== Protein abundance in Salmonella Typhimurium 14028s cells under iron limitation (rows 1–290 of 2325) ==

Salmonella enterica serovar Typhimurium strain 14028s was grown in LB to mid-log phase and then treated with the iron chelator 2,2'-bipyridyl for 3 hours to mimic the iron restriction that hosts impose on pathogens. This profile pools wild-type cells and a mutant lacking ydiU, which encodes a UMPylator that attaches UMP to bacterial proteins, including the iron-uptake repressor Fur. It therefore reflects the average protein content of iron-starved cells across both strains.

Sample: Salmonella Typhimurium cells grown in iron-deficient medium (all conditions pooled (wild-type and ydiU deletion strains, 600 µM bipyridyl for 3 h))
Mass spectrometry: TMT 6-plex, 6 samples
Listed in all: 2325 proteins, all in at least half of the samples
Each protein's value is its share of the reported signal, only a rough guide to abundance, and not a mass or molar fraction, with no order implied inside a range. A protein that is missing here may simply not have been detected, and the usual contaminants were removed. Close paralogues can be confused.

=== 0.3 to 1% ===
aceE Pyruvate dehydrogenase E1 component
aceF Acetyltransferase component of pyruvate dehydrogenase complex
adhE Aldehyde-alcohol dehydrogenase
alaS Alanine--tRNA ligase
clpB Chaperone protein ClpB
fusA Elongation factor G
glpK Glycerol kinase
groEL 60 kDa chaperonin
icdA Isocitrate dehydrogenase
infB Translation initiation factor IF-2
lpdA Dihydrolipoyl dehydrogenase
nrdA Ribonucleoside-diphosphate reductase
pflB Pyruvate formate lyase I
pgk Phosphoglycerate kinase
ptsI Phosphoenolpyruvate-protein phosphotransferase
rpoB DNA-directed RNA polymerase subunit beta
rpoC DNA-directed RNA polymerase subunit beta
talB Transaldolase
tig Trigger factor
tsf Elongation factor Ts
tuf_2 Elongation factor Tu
zwf Glucose-6-phosphate 1-dehydrogenase

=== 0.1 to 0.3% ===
accC Biotin carboxylase
accD Acetyl-coenzyme A carboxylase carboxyl transferase subunit beta
acnB Aconitate hydratase B
acrA Acridine efflux pump
acrB Efflux pump membrane transporter
adhP Alcohol dehydrogenase
adk Adenylate kinase
ahpC Alkyl hydroperoxide reductase C
ahpF Alkyl hydroperoxide reductase F52a subunit
argS Arginine--tRNA ligase
asnS Asparagine--tRNA ligase
aspA Aspartate ammonia-lyase
aspC Aminotransferase
aspS Aspartate--tRNA ligase
atpA ATP synthase subunit alpha
atpD ATP synthase subunit beta
atpG ATP synthase gamma chain
bcp Thioredoxin-dependent thiol peroxidase
cadA Lysine decarboxylase 1
carB Carbamoyl-phosphate synthase large chain
cirA Colicin I receptor
clpA ATP-dependent Clp protease ATP-binding subunit
clpX ATP-dependent Clp protease ATP-binding subunit ClpX
crp cAMP-regulatory protein
crr Glucose-specific PTS system component
cspE Cold shock protein CspE
cypD Peptidylprolyl isomerase
cysK Cysteine synthase
dacC D-alanyl-D-alanine carboxypeptidase fraction C
dadA D-amino acid dehydrogenase
damX Cell division protein DamX
degQ Periplasmic serine endoprotease DegP-like
deoA Thymidine phosphorylase
deoB Phosphopentomutase
deoC Deoxyribose-phosphate aldolase
deoD Purine nucleoside phosphorylase DeoD-type
dkgA 2,5-diketo-D-gluconate reductase A
dld Quinone-dependent D-lactate dehydrogenase
dnaJ Chaperone protein DnaJ
dnaK Chaperone protein DnaK
dppA Dipeptide transport protein
eno Enolase
entA 2,3-dihydroxybenzoate-2,3-dehydrogenase
entB 2,3-dihydro-2,3-dihydroxybenzoate synthetase
entC Isochorismate synthase
entE Enterobactin synthase subunit E
entF Enterobactin synthase subunit F
fabZ 3-hydroxyacyl-[acyl-carrier-protein] dehydratase FabZ
fadB Fatty acid oxidation complex subunit alpha
fba Fructose-bisphosphate aldolase
fepA Outer membrane receptor FepA
fhuA Ferrichrome outer membrane transporter
fkpA Peptidyl-prolyl cis-trans isomerase
fliC Flagellin
fljB Flagellin
frr Ribosome-recycling factor
frsA Esterase FrsA
fruF Bifunctional fructose-specific PTS IIA/HPr protein
ftsY Signal recognition particle receptor FtsY
ftsZ Cell division protein FtsZ
fumA Fumarate hydratase class I
fumC Fumarate hydratase class II
gapA Glyceraldehyde-3-phosphate dehydrogenase
gcvP Glycine dehydrogenase (decarboxylating)
gdhA Glutamate dehydrogenase
glgP Alpha-1,4 glucan phosphorylase
glmS Glutamine--fructose-6-phosphate aminotransferase [isomerizing]
glnA Glutamine synthetase
glnS Glutamine--tRNA ligase
glpD Glycerol-3-phosphate dehydrogenase
glpQ Glycerophosphodiester phosphodiesterase
glpX Fructose-1,6-bisphosphatase
gltA Citrate synthase
glyA Serine hydroxymethyltransferase
glyS Glycine--tRNA ligase beta subunit
gnd 6-phosphogluconate dehydrogenase, decarboxylating
gor Glutathione reductase
guaA GMP synthase [glutamine-hydrolyzing]
guaB Inosine-5-monophosphate dehydrogenase
gyrA DNA gyrase subunit A
hemB Delta-aminolevulinic acid dehydratase
hepA RNA polymerase-associated protein RapA
hflB ATP-dependent zinc metalloprotease FtsH
hflK Protein HflK
hmpA Flavohemoprotein
hns DNA-binding protein H-NS
hsdM DNA methylase M
hslU ATP-dependent protease ATPase subunit HslU
htpG Chaperone protein HtpG
ileS Isoleucine--tRNA ligase
ilvC Ketol-acid reductoisomerase (NADP(+))
imp LPS-assembly protein LptD
infC Translation initiation factor IF-3
iroC Putative ABC transporter protein
iroN Outer membrane receptor FepA
katE Catalase
katG Catalase-peroxidase
kdgR Putative transcriptional repressor
kdsA 2-dehydro-3-deoxyphosphooctonate aldolase
kgd Alpha-ketoglutarate decarboxylase
lamB Maltoporin
ldhA D-lactate dehydrogenase
leuS Leucine--tRNA ligase
lon Lon protease
lysS Lysine--tRNA ligase
maeB Malic enzyme
malE Maltodextrin-binding protein
manX Mannose-specific enzyme IIAB
mdoG Glucans biosynthesis protein G
metG Methionine--tRNA ligase
metK S-adenosylmethionine synthase
metQ Lipoprotein
mfd Transcription-repair-coupling factor
mglB Galactose transport protein
mppA Periplasmic murein tripeptide transport protein
mrcB Penicillin-binding protein 1B
mtlD Mannitol-1-phosphate 5-dehydrogenase
mukB Chromosome partition protein MukB
nagB Glucosamine-6-phosphate deaminase
nanA N-acetylneuraminate lyase
nfnB Dihydropteridine reductase
nifS Cysteine desulfurase IscS
nlpB Outer membrane protein assembly factor BamC
nrdB Ribonucleotide-diphosphate reductase subunit beta
nrdE Ribonucleoside-diphosphate reductase
nuoC NADH-quinone oxidoreductase subunit C/D
nusA Transcription termination/antitermination protein NusA
nusG Transcription termination/antitermination protein NusG
ompA Outer membrane protein A
ompC Outer membrane porin protein C
ompR Osmolarity response regulator
ompX Outer membrane protein X
oxyR DNA-binding transcriptional regulator OxyR
pepA Probable cytosol aminopeptidase
pepB Peptidase B
pepN Aminopeptidase N
pgi Glucose-6-phosphate isomerase
pgm Phosphoglucomutase
pheT Phenylalanine--tRNA ligase beta subunit
pnp Polyribonucleotide nucleotidyltransferase
pntA NAD(P) transhydrogenase subunit alpha
pntB NAD(P) transhydrogenase subunit beta
polA DNA polymerase I
poxB Pyruvate dehydrogenase
ppc Phosphoenolpyruvate carboxylase
ppk Polyphosphate kinase
pps Phosphoenolpyruvate synthase
prc Carboxy-terminal protease
prlC Oligopeptidase A
proA Gamma-glutamyl phosphate reductase
proC Pyrroline-5-carboxylate reductase
proS Proline--tRNA ligase
pta Phosphate acetyltransferase
purA Adenylosuccinate synthetase
purB Adenylosuccinate lyase
purH Bifunctional purine biosynthesis protein PurH
pykA Pyruvate kinase
pykF Pyruvate kinase
pyrG CTP synthase
rbsB D-ribose transporter subunit RbsB
rfaD ADP-L-glycero-D-manno-heptose-6-epimerase
rfaE Bifunctional protein HldE
rfbF Glucose-1-phosphate cytidylyltransferase
rfbG CDP glucose 4,6-dehydratase
rfbH CDP-6-deoxy-D-xylo-4-hexulose-3-dehydrase
rhlB ATP-dependent RNA helicase RhlB
rho Transcription termination factor Rho
rnb Exoribonuclease 2
rne Ribonuclease E
rpiA Ribose-5-phosphate isomerase A
rplA 50S ribosomal protein L1
rplB 50S ribosomal protein L2
rplC 50S ribosomal protein L3
rplD 50S ribosomal protein L4
rplJ 50S ribosomal protein L10
rplK 50S ribosomal protein L11
rplL 50S ribosomal protein L7/L12
rplM 50S ribosomal protein L13
rplO 50S ribosomal protein L15
rplS 50S ribosomal protein L19
rplV 50S ribosomal protein L22
rpoA DNA-directed RNA polymerase subunit alpha
rpoD RNA polymerase sigma factor RpoD
rpsA 30S ribosomal protein S1
rpsB 30S ribosomal protein S2
rpsC 30S ribosomal protein S3
rpsD 30S ribosomal protein S4
rpsH 30S ribosomal protein S8
rpsM 30S ribosomal protein S13
rpsP 30S ribosomal protein S16
secA Protein translocase subunit SecA
secD Protein translocase subunit SecD
serC Phosphoserine aminotransferase
sfcA NAD-dependent malic enzyme
STM14_0476 Putative thiol-alkyl hydroperoxide reductase
STM14_1428 AAA_31 domain-containing protein
STM14_1918 Putative periplasmic protein
STM14_2170 Glutamate dehydrogenase
STM14_2886 Putative transketolase
STM14_3334 DNA helicase
STM14_3361 Tricarboxylic transport
STM14_5392 Putative type II restriction enzyme methylase subunit
STM14_5393 Putative DNA repair ATPase
STM14_5404 Putative inner membrane protein
STM14_5430 Putative NAD-dependent aldehyde dehydrogenase
sucB Dihydrolipoyllysine-residue succinyltransferase component of 2-oxoglutarate dehydrogenase complex
sucD Succinate--CoA ligase
sufB Cysteine desulfurase activator complex subunit SufB
sufC Cysteine desulfurase ATPase component
surA Chaperone SurA
talA Transaldolase
thrS Threonine--tRNA ligase
tktA Transketolase
topA DNA topoisomerase 1
treA Periplasmic trehalase
typA GTP-binding protein
ugpB Glycerol-3-phosphate transporter periplasmic binding protein
vacB Ribonuclease R
valS Valine--tRNA ligase
wraB NAD(P)H dehydrogenase (quinone)
yaeH UPF0325 protein YaeH
yaeT Outer membrane protein assembly factor BamA
yajQ UPF0234 protein YajQ
ybiT Putative ABC transporter ATPase component
ychF Ribosome-binding ATPase YchF
ydgA Putative periplasmic protein
yeaG Putative serine protein kinase
yeeX UPF0265 protein YeeX
ygaU Potassium binding protein Kbp
yhgF Putative RNase R
yiaF Putative outer membrane lipoprotein
yicC Uncharacterized protein
yidA Sugar phosphatase
yjjK Putative ABC transporter ATP-binding protein
yraM Penicillin-binding protein activator LpoA

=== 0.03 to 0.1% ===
acs Acetyl-coenzyme A synthetase
cheM Methyl accepting chemotaxis protein II
dps DNA protection during starvation protein
fabB 3-oxoacyl-(Acyl carrier protein) synthase I
gcvT Aminomethyltransferase
gpmA 2,3-bisphosphoglycerate-dependent phosphoglycerate mutase
greA Transcription elongation factor GreA
gyrB DNA gyrase subunit B
hisS Histidine--tRNA ligase
hscA Chaperone protein HscA
lldD L-lactate dehydrogenase
minD Cell division inhibitor MinD
murA UDP-N-acetylglucosamine 1-carboxyvinyltransferase
nagE N-acetyl glucosamine specific PTS system components IIABC
nrdF Ribonucleoside-diphosphate reductase subunit beta
parC DNA topoisomerase 4 subunit A
pepD Aminoacyl-histidine dipeptidase
potD Putrescine-binding periplasmic protein
psd Phosphatidylserine decarboxylase proenzyme
res DNA restriction enzyme
rplI 50S ribosomal protein L9
rpsE 30S ribosomal protein S5
sufD Cysteine desulfurase activator complex subunit SufD
thiI tRNA sulfurtransferase
udp Uridine phosphorylase
uvrA UvrABC system protein A
wecC UDP-N-acetyl-D-mannosamine dehydrogenase
yadF Carbonic anhydrase
yajC Sec translocon accessory complex subunit YajC
ycbY Ribosomal RNA large subunit methyltransferase K/L
ydgH Putative periplasmic protein
yghA Oxidoreductase
yidC Membrane protein insertase YidC

Translation factors, RNA polymerase subunits, chaperones such as GroEL and ClpB, and enzymes of glycolysis, fermentation and the pyruvate dehydrogenase complex dominate the top of the list, as expected for a whole bacterial cell. The enterobactin synthetase subunit EntF ranks among the most abundant proteins, in keeping with the induction of siderophore synthesis when iron is scarce. The phase-2 flagellin FljB is also prominent, so the cultures were expressing flagella. Values are each protein's share of the total measured intensity, not absolute amounts.